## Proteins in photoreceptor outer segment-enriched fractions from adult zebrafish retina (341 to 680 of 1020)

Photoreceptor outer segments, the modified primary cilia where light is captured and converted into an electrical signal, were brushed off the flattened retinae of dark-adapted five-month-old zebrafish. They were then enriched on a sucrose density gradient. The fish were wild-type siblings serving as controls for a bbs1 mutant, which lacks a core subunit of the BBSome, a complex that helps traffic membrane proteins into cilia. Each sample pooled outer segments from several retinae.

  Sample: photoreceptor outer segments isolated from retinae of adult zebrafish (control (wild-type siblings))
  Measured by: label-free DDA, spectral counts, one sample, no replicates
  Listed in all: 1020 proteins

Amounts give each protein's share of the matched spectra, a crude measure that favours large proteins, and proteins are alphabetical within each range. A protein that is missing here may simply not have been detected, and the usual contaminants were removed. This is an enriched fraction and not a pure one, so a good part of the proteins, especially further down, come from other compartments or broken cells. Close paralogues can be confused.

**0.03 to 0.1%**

| gene name | protein |
| --- | --- |
| aadat | Kynurenine/alpha-aminoadipate aminotransferase, mitochondrial isoform X1 |
| aass | Alpha-aminoadipic semialdehyde synthase, mitochondrial isoform X1 |
| abhd10a | Palmitoyl-protein thioesterase ABHD10, mitochondrial |
| abhd11 | sn-1-specific diacylglycerol lipase ABHD11 |
| abhd8b | Protein ABHD8 |
| acadm | Medium-chain specific acyl-CoA dehydrogenase, mitochondrial |
| acadsb | Short/branched chain specific acyl-CoA dehydrogenase, mitochondrial |
| acsl3b | long-chain-fatty-acid--CoA ligase |
| actc1a | Actin alpha cardiac muscle 1a |
| actr1b | Actin related protein 1, centractin |
| actr2a | Actin-related protein 2-A |
| actr3 | Actin-related protein 3 |
| add1 | Alpha-adducin |
| ahcyl2b | Adenosylhomocysteinase-like 2b |
| ak1 | Adenylate kinase isoenzyme 1 isoform X1 |
| aldh5a1 | Succinate-semialdehyde dehydrogenase |
| aldh9a1a | 4-trimethylaminobutyraldehyde dehydrogenase A |
| aldh9a1b | 4-trimethylaminobutyraldehyde dehydrogenase B |
| ampd2a | AMP deaminase |
| anp32e | Acidic leucine-rich nuclear phosphoprotein 32 family member E |
| anxa13 | Annexin |
| ap2m1b | AP-2 complex subunit mu-B |
| apoa1b | Apolipoprotein A-Ib |
| apool | MICOS complex subunit |
| atad3 | ATPase family AAA domain containing 3 |
| atp1b3a | Sodium/potassium-transporting ATPase subunit beta |
| atp2b1b | Plasma membrane calcium-transporting ATPase 4 isoform X1 |
| atp2b3a | Calcium-transporting ATPase |
| atp5f1d | ATP synthase F(1) complex subunit delta, mitochondrial |
| atp5l | ATP synthase subunit g |
| atp5meb | ATP synthase F(0) complex subunit e, mitochondrial |
| atp6v0d1 | V-type proton ATPase subunit d 1 |
| atp6v1b2 | Vacuolar proton pump subunit B |
| atp6v1c1a | V-type proton ATPase subunit C 1-A |
| atp6v1f | V-type proton ATPase subunit F |
| atp6v1g1 | V-type proton ATPase subunit G |
| atp6v1h | V-type proton ATPase subunit H |
| ba1 | Hemoglobin subunit beta-1 |
| bbs7 | Bardet-Biedl syndrome 7 protein homolog |
| bbs9 | Protein PTHB1 isoform X1 |
| bcat2 | Branched-chain-amino-acid aminotransferase, mitochondrial isoform X1 |
| bin1a | Myc box-dependent-interacting protein 1 |
| btbd17b | BTB/POZ domain-containing protein 17 isoform X1 |
| cadpsb | Calcium-dependent secretion activator 1 isoform X1 |
| calb2b | Calbindin 2, (Calretinin) |
| calr3a | Calreticulin |
| camk1db | Calcium/calmodulin-dependent protein kinase 1Db |
| camk2d2 | Calcium/calmodulin-dependent protein kinase type II delta 2 chain |
| capza1b | F-actin-capping protein subunit alpha |
| capzb | F-actin-capping protein subunit beta |
| ccdc136b | Uncharacterized protein ccdc136b isoform X1 |
| cct6a | Chaperonin-containing TCP1, subunit 6A (zeta 1) |
| cct8 | T-complex protein 1 subunit theta |
| cdc42 | Cell division control protein 42 homolog |
| cdhr5-rs | Cadherin-related family member 5 isoform X1 |
| chchd6a | MICOS complex subunit mic25a |
| chchd6b | Coiled-coil-helix-coiled-coil-helix domain containing 6b isoform X1 |
| chmp4b | Charged multivesicular body protein 4b |
| cirbpb | Cold inducible RNA binding protein b isoform X1 |
| cisd1 | CDGSH iron sulfur domain 1 |
| clpp | ATP-dependent Clp protease proteolytic subunit |
| clta | Clathrin light chain |
| cltcb | Clathrin heavy chain |
| cnga1a | Cyclic nucleotide-gated channel subunit alpha 1a |
| cnga3a | Cyclic nucleotide-gated channel cone photoreceptor subunit alpha isoform X1 |
| cnga3b | Cyclic nucleotide-gated channel alpha-3 |
| copb2 | Coatomer subunit beta' |
| coro1b | Coronin |
| cotl1 | Coactosin-like protein |
| cox5bb | Cytochrome c oxidase subunit 5B, mitochondrial |
| cox6a1 | Cytochrome c oxidase subunit 6A1, mitochondrial isoform X1 |
| cox7a2l | Cytochrome c oxidase subunit 7A2-like, mitochondrial |
| cplx1 | Complexin-1 |
| cplx2a | Complexin 2 |
| crabp1a | Cellular retinoic acid-binding protein |
| crb2a | Crb2 |
| cst14a.2 | Cystatin-B |
| ctbp1 | C-terminal-binding protein 1 isoform X1 |
| ctbp2a | C-terminal-binding protein 2 |
| ctbp2l | C-terminal binding protein 2, like isoform X1 |
| ctnnb1 | Catenin beta-1 |
| cttn | Src substrate cortactin |
| cyb5r1 | NADH-cytochrome b5 reductase |
| dbnlb | Drebrin-like b |
| dbt | Dihydrolipoamide acetyltransferase component of pyruvate dehydrogenase complex |
| dclk1a | Serine/threonine-protein kinase DCLK2 |
| dctn1a | Dynactin subunit 1a isoform X1 |
| dctn2 | Dynactin subunit 2 |
| dctn3 | Dynactin 3 (P22) |
| ddb1 | DNA damage-binding protein 1 isoform X1 |
| dlg3 | Disks large homolog 3 isoform X4 |
| dnaja2a | DnaJ homolog subfamily A member 2 |
| dpysl2b | Dihydropyrimidinase-related protein 2b isoform X1 |
| dync1li1 | Dynein light intermediate chain |
| eci1 | Enoyl-CoA delta isomerase 1, mitochondrial |
| eci2 | Enoyl-CoA delta isomerase 2 |
| efhd2 | EF-hand domain family, member D2 |
| eif5a2 | Eukaryotic translation initiation factor 5A-2 isoform X1 |
| eml2 | Echinoderm microtubule-associated protein-like 2 |
| epb41a | Protein 4.1 |
| erlin2 | Erlin-2 |
| erp44 | Endoplasmic reticulum protein 44 |
| espn | Espin isoform X1 |
| etfdh | Electron transfer flavoprotein-ubiquinone oxidoreductase |
| ezrb | Ezrin b isoform X1 |
| fabp3 | Fatty acid-binding protein 3, muscle and heart |
| fahd2a | Fumarylacetoacetate hydrolase domain-containing protein 2A isoform X1 |
| fkbp2 | peptidylprolyl isomerase |
| fkbp4 | peptidylprolyl isomerase |
| fscn2a | Fascin |
| fubp1 | Far upstream element-binding protein 1 isoform X1 |
| g6pd | Glucose-6-phosphate 1-dehydrogenase |
| gabra1 | Gamma-aminobutyric acid receptor subunit alpha-1 |
| ganaba | Uncharacterized protein isoform X1 |
| gdi2 | Rab GDP dissociation inhibitor |
| glrx3 | Glutaredoxin 3 |
| gnao1b | Guanine nucleotide-binding protein G(o) subunit alpha |
| gnb2l1 | Small ribosomal subunit protein RACK1 |
| gngt2b | Guanine nucleotide-binding protein subunit gamma |
| gpm6ab | Neuronal membrane glycoprotein M6-a |
| gpm6bb | Glycoprotein M6Bb isoform 1 |
| grk7b | Rhodopsin kinase grk7-b |
| grpel1 | GrpE protein homolog |
| gsna | Gelsolin |
| gsto1 | Glutathione S-transferase omega |
| gstr | Glutathione S-transferase rho |
| gyg1a | glycogenin glucosyltransferase |
| gyg1b | glycogenin glucosyltransferase |
| h2az2a | Histone H2A.V |
| h3f3a | Histone H3.3 |
| hadhab | Trifunctional enzyme subunit alpha, mitochondrial |
| hadhb | Trifunctional enzyme subunit beta, mitochondrial |
| hibadhb | 3-hydroxyisobutyrate dehydrogenase |
| hint2 | Hint2 protein |
| hmgb1a | High mobility group box 1a |
| hnrnpa0l | Heterogeneous nuclear ribonucleoprotein A0,-like |
| hnrnpm | Heterogeneous nuclear ribonucleoprotein M |
| hnrnpr | Heterogeneous nuclear ribonucleoprotein R |
| hpca | Neuron-specific calcium-binding protein hippocalcin isoform X1 |
| hsdl2 | Hydroxysteroid dehydrogenase-like protein 2 |
| hspa12a | Heat shock 70 kDa protein 12A isoform X1 |
| hspa4l | Heat shock 70 kDa protein 4L |
| icn2 | Protein S100 |
| idh3a | Isocitrate dehydrogenase |
| impdh1a | Inosine-5'-monophosphate dehydrogenase 1a |
| inab | Internexin neuronal intermediate filament protein, alpha b |
| irgq2 | Immunity-related GTPase family, q2 |
| ivd | Isovaleryl-CoA dehydrogenase, mitochondrial |
| kars1 | Lysine--tRNA ligase isoform X1 |
| letm1 | Mitochondrial proton/calcium exchanger protein |
| lin7a | Protein lin-7 homolog |
| lin7c | Protein lin-7 homolog |
| LOC141374966 | Histone H1-like |
| macrod1 | ADP-ribose glycohydrolase MACROD1 |
| macroh2a2 | Core histone macro-H2A.2 isoform X1 |
| man2a2 | Alpha-mannosidase 2x isoform X1 |
| mao | Amine oxidase [flavin-containing] |
| map2 | Microtubule-associated protein |
| map7d3 | MAP7 domain-containing protein 3 |
| mapta | Microtubule-associated protein |
| marcksl1a | MARCKS-related protein 1-A |
| mccc2 | Methylcrotonoyl-CoA carboxylase beta chain, mitochondrial |
| mcee | Methylmalonyl-CoA epimerase, mitochondrial |
| me3 | Malic enzyme |
| micos13 | MICOS complex subunit MIC13 |
| msnb | Moesin b |
| mt-co2 | Cytochrome c oxidase subunit 2 |
| mtpn | Myotrophin |
| myl12.2 | Myosin, light chain 12, genome duplicate 2 isoform X1 |
| nadk2 | NAD kinase 2, mitochondrial |
| nap1l1 | Nucleosome assembly protein 1-like 1 isoform X1 |
| napgb | Gamma-soluble NSF attachment protein |
| nars1 | Asparagine--tRNA ligase, cytoplasmic |
| ndrg2 | Protein NDRG2 |
| ndrg4 | Protein NDRG4 isoform X1 |
| ndufa12 | NADH dehydrogenase [ubiquinone] 1 alpha subcomplex subunit 12 |
| ndufa2 | NADH dehydrogenase [ubiquinone] 1 alpha subcomplex subunit 2 |
| ndufa4a | Cytochrome c oxidase subunit NDUFA4 |
| ndufa6 | NADH dehydrogenase [ubiquinone] 1 alpha subcomplex subunit 6 |
| ndufab1a | Acyl carrier protein |
| ndufb5 | NADH dehydrogenase [ubiquinone] 1 beta subcomplex subunit 5, mitochondrial isoform X1 |
| ndufb8 | NADH dehydrogenase [ubiquinone] 1 beta subcomplex subunit 8, mitochondrial |
| ndufb9 | NADH dehydrogenase [ubiquinone] 1 beta subcomplex subunit 9 |
| ndufs3 | NADH dehydrogenase [ubiquinone] iron-sulfur protein 3, mitochondrial |
| ndufs4 | NADH dehydrogenase [ubiquinone] iron-sulfur protein 4, mitochondrial |
| ndufs7 | NADH dehydrogenase [ubiquinone] iron-sulfur protein 7, mitochondrial |
| ndufs8a | NADH dehydrogenase [ubiquinone] iron-sulfur protein 8, mitochondrial |
| ndufv2 | NADH dehydrogenase [ubiquinone] flavoprotein 2, mitochondrial |
| nfasca | Neural cell adhesion molecule L1 |
| nfs1 | Cysteine desulfurase |
| nit2 | Omega-amidase NIT2 |
| nme3 | Nucleoside diphosphate kinase 3 |
| nomo | BOS complex subunit NOMO1 |
| nono | Non-POU domain-containing octamer-binding protein isoform X1 |
| nrcama | Neural cell adhesion molecule L1 |
| nrxn3b | Neurexin-3b |
| nsfl1c | NSFL1 cofactor p47 |
| ntm | Neurotrimin |
| nucb1 | Nucleobindin-1 |
| nucb2a | Nucleobindin-2a isoform X1 |
| nudt19 | Acyl-coenzyme A diphosphatase NUDT19 isoform X1 |
| nxnl1 | Nucleoredoxin-like protein 1 |
| ogdhb | 2-oxoglutarate dehydrogenase complex component E1 isoform X1 |
| opcml | Opioid-binding protein/cell adhesion molecule precursor |
| opn1lw2 | Red-sensitive opsin-2 |
| opn1mw3 | Green-sensitive opsin-3 |
| pdcb | Pdc2 protein |
| pdcd6ip | Programmed cell death 6-interacting protein |
| pde6gb | Rhodopsin-sensitive cGMP 3',5'-cyclic phosphodiesterase subunit gamma |
| pdhx | Dihydrolipoamide acetyltransferase component of pyruvate dehydrogenase complex |
| pdia4 | Protein disulfide-isomerase A4 |
| pdia6 | Protein disulfide-isomerase A6 |
| pdk1 | Protein-serine/threonine kinase |
| pea15 | Astrocytic phosphoprotein PEA-15 |
| pex5 | Peroxisomal biogenesis factor 5 isoform X1 |
| pfklb | ATP-dependent 6-phosphofructokinase |
| pfkpb | ATP-dependent 6-phosphofructokinase |
| pfn2a | Profilin |
| pgm1 | Phosphoglucomutase-1 |
| phgdh | D-3-phosphoglycerate dehydrogenase |
| pip4k2ab | Phosphatidylinositol 5-phosphate 4-kinase type-2 alpha |
| pitpnab | Phosphatidylinositol transfer protein alpha isoform |
| pitpnb | Phosphatidylinositol transfer protein beta isoform |
| ppa1a | inorganic diphosphatase |
| ppiab | Peptidyl-prolyl cis-trans isomerase |
| ppib | Peptidyl-prolyl cis-trans isomerase |
| ppp1caa | Serine/threonine-protein phosphatase |
| ppp1r7 | Protein phosphatase 1 regulatory subunit 7 |
| ppp2cb | Serine/threonine-protein phosphatase |
| ppp2r1ba | Protein phosphatase 2, regulatory subunit A, beta a |
| ppp3r1a | Calcineurin subunit B type 1 isoform X1 |
| ppt1 | Palmitoyl-protein thioesterase 1 |
| prdx1 | Peroxiredoxin-1 isoform X1 |
| prdx4 | thioredoxin-dependent peroxiredoxin |
| prkcaa | Protein kinase C |
| prph2b | Peripherin-2 |
| prr36b | Uncharacterized protein prr36b |
| prxl2a | Peroxiredoxin-like 2A |
| psat1 | Phosphoserine aminotransferase |
| psma1 | Proteasome subunit alpha type |
| psma5 | Proteasome subunit alpha type |
| psma6b | Proteasome subunit alpha type |
| psmb1 | Proteasome subunit beta type-1 |
| psmc3 | 26S proteasome regulatory subunit 6A isoform X1 |
| psmc5 | 26S proteasome regulatory subunit 8 |
| psmd11a | 26S proteasome non-ATPase regulatory subunit 11A |
| psmd13 | 26S proteasome non-ATPase regulatory subunit 13 |
| ptges2 | Prostaglandin E synthase 2 |
| purba | Purine-rich element-binding protein Ba |
| rab11bb | small monomeric GTPase |
| rab14 | Ras-related protein Rab-14 |
| rab1ab | RAB1A, member RAS oncogene family |
| rab28 | Ras-related protein Rab-28 |
| rab2a | RAB2A, member RAS oncogene family |
| rab3aa | Ras-related protein Rab-3 |
| ran | GTP-binding nuclear protein Ran |
| rbm4.2 | RNA binding motif protein 4.2 |
| rbm4.3 | RNA-binding motif protein 4.3 |
| rbp3 | Retinol-binding protein 3 isoform X1 |
| rdh8a | Retinol dehydrogenase 8 |
| reep5 | Receptor expression-enhancing protein 5 |
| rida | 2-iminobutanoate/2-iminopropanoate deaminase |
| rmdn1 | Regulator of microtubule dynamics protein 1 |
| rpl17 | Large ribosomal subunit protein uL22 |
| rpl4 | Ribosomal protein L4 |
| rpl7 | Large ribosomal subunit protein uL30 |
| rpl7a | 60S ribosomal protein L7a |
| rplp2a | Large ribosomal subunit protein P2 |
| rpn1 | Dolichyl-diphosphooligosaccharide--protein glycosyltransferase subunit 1 |
| rps18 | Small ribosomal subunit protein uS13 |
| rps20 | Small ribosomal subunit protein uS10 |
| rps4x | Small ribosomal subunit protein eS4 |
| rps8b | 40S ribosomal protein S8 |
| rpsa | Small ribosomal subunit protein uS2 |
| rs1b | Retinoschisin 1b precursor |
| rtn3 | Reticulon |
| rtn4ip1 | NAD(P)H oxidoreductase RTN4IP1, mitochondrial |
| sagb | S-arrestin |
| samm50a | Sorting and assembly machinery component 50 homolog A |
| samm50b | Sorting and assembly machinery component 50 homolog B |
| scinla | Macrophage-capping protein |
| sec22bb | Vesicle-trafficking protein SEC22b-B |
| septin15 | Septin |
| septin3 | Neuronal-specific septin-3 |
| septin9b | Septin 9b |
| setb | Myeloid leukemia-associated SET translocation protein |
| si:ch211-251b21.1 | Glutamate receptor |
| si:ch73-366l1.5 | FILIA-N KH-like domain-containing protein |
| si:dkey-276j7.1 | Si:dkey-276j7.1 |
| slc24a1 | Sodium/potassium/calcium exchanger 1 |
| slc24a2 | Sodium/potassium/calcium exchanger 2-like isoform X1 |
| slc25a22a | Mitochondrial glutamate carrier 1 |
| slc25a23b | Calcium-binding mitochondrial carrier protein SCaMC-3b |
| slc2a3a | Solute carrier family 2, facilitated glucose transporter member 5 |
| slc32a1 | Vesicular inhibitory amino acid transporter |
| slc4a4a | Solute carrier family 4 member 4a isoform X1 |
| slc6a1a | Transporter |
| slc6a1b | Transporter |
| snap91a | Clathrin coat assembly protein AP180 isoform X1 |
| sncga | Gamma1b-synuclein |
| sncgb | Synuclein, gamma b (Breast cancer-specific protein 1) isoform X1 |
| snx12 | Sorting nexin-12 isoform X1 |
| srsf6a | Serine and arginine rich splicing factor 6a isoform X1 |
| st13 | Hsc70-interacting protein |
| stip1 | Stress-induced-phosphoprotein 1 |
| sub1b | SUB1 regulator of transcription b isoform X1 |
| syncrip | Heterogeneous nuclear ribonucleoprotein Q |
| sypa | Synaptophysin |
| sypb | Synaptophysin b |
| tagln3a | Transgelin-3 |
| tbca | Tubulin-specific chaperone A |
| tcp1 | T-complex protein 1 subunit alpha |
| tmed10 | Tmed10 protein |
| tmem63ba | CSC1-like protein 2 isoform X1 |
| tmod2 | Tropomodulin-2 isoform X1 |
| tmx3a | Protein disulfide-isomerase tmx3a |
| tollip | Toll-interacting protein |
| tom1l2b | TOM1-like protein 2 |
| tpi1a | Triosephosphate isomerase A |
| tpm3 | Tropomyosin 3 |
| ttc8 | Tetratricopeptide repeat protein 8 isoform X1 |
| tuba2 | Tubulin, alpha 2 isoform X1 |
| tubb2b | Tubulin beta chain |
| twf1b | Twinfilin-1 |
| uba1 | E1 ubiquitin-activating enzyme |
| uqcrfs1 | Cytochrome b-c1 complex subunit Rieske, mitochondrial |
| uqcrq | Cytochrome b-c1 complex subunit 8 |
| vamp2 | Vesicle-associated membrane protein 2 |
| vdac3 | Non-selective voltage-gated ion channel VDAC3 |
| vill | Villin-like protein isoform X1 |
| wdr7 | WD repeat-containing protein 7 isoform X1 |
| wu:fa98e09 | Uncharacterized protein isoform X1 |
| yjefn3 | YjeF N-terminal domain-containing 3 |
| ywhabb | 14-3-3 protein beta/alpha-B |
| ywhabl | Tyrosine 3-monooxygenase/tryptophan 5-monooxygenase activation protein, beta polypeptide like |
| ywhag2 | 14-3-3 protein gamma-1 |
| ywhah | 14-3-3 protein eta |
| ywhaqa | Tyrosine 3-monooxygenase/tryptophan 5-monooxygenase activation protein, theta polypeptide a |
| zgc:110843 | Uncharacterized protein LOC541492 |
| zgc:56235 | Non-selective voltage-gated ion channel VDAC3 |